**DDX21 proximity partners by BioID in human HEK293T cells**

BioID fuses a promiscuous biotin ligase to a bait protein so that nearby proteins are biotinylated in living cells and can be captured on streptavidin. Here the bait was DDX21, a nucleolar DEAD-box RNA helicase that takes part in ribosomal RNA processing and transcription, and that the study proposes is released from the nucleolus toward splicing complexes when it binds glucose. A ligase-tagged GFP bait expressed in the same cells serves as the background control.

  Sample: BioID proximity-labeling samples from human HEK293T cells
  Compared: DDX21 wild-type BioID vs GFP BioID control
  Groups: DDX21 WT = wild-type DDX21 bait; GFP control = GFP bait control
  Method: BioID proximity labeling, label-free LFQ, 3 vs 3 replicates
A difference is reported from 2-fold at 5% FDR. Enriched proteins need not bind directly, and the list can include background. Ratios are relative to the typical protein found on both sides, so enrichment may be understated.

Of 1229 proteins compared, 27 were enriched.

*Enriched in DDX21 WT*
  Nucleolar RNA helicase 2 (DDX21) — 51-fold
  Ribosome biogenesis regulatory protein homolog (RRS1) — 19-fold
  Importin subunit alpha-4 (KPNA3) — 16-fold
  Nucleolar and coiled-body phosphoprotein 1 (NOLC1) — 14-fold
  Probable ATP-dependent RNA helicase DDX10 (DDX10) — 8.3-fold
  Nucleolin (NCL) — 7-fold
  Coiled-coil domain-containing protein 137 (CCDC137) — 6.3-fold
  Something about silencing protein 10 (UTP3) — 5.9-fold
  RNA polymerase-associated protein RTF1 homolog (RTF1) — 4.6-fold
  Protein AATF (AATF) — 4.4-fold
  Nucleophosmin (NPM1) — 4.4-fold
  Probable ATP-dependent RNA helicase DDX47 (DDX47) — 4.1-fold
  ATP-dependent RNA helicase DDX50 (DDX50) — 3.8-fold
  G patch domain-containing protein 4 (GPATCH4) — 3.8-fold
  RNA-binding protein 28 (RBM28) — 3.7-fold
  Lysine-rich nucleolar protein 1 (KNOP1) — 3.4-fold
  RNA-binding protein 34 (RBM34) — 3.2-fold
  Protein KRI1 homolog (KRI1) — 3.2-fold
  Nucleoplasmin-3 (NPM3) — 3-fold
  ATP-dependent RNA helicase DDX18 (DDX18) — 2.7-fold
  Protein SPT2 homolog (SPTY2D1) — 2.6-fold
  28S rRNA (cytosine(4447)-C(5))-methyltransferase (NOP2) — 2.5-fold
  Nucleolar protein 14 (NOP14) — 2.5-fold
  STING ER exit protein (STEEP1) — 2.4-fold
  Ribosome biogenesis protein BRX1 homolog (BRIX1) — 2.1-fold
  Ribosomal L1 domain-containing protein 1 (RSL1D1) — 2.1-fold
  pre-rRNA 2'-O-ribose RNA methyltransferase FTSJ3 (FTSJ3) — 2-fold

Apart from the bait itself, the enriched proteins are mostly nucleolar ribosome-biogenesis factors: nucleolin, nucleophosmin, NOLC1, several other DEAD-box helicases (DDX10, DDX18, DDX47, DDX50) and pre-rRNA processing or modifying enzymes such as RRS1, BRIX1, NOP2, NOP14 and FTSJ3. This fits DDX21's known home in the nucleolus. Proximity labelling reports neighbours of an overexpressed bait, not necessarily direct binding partners.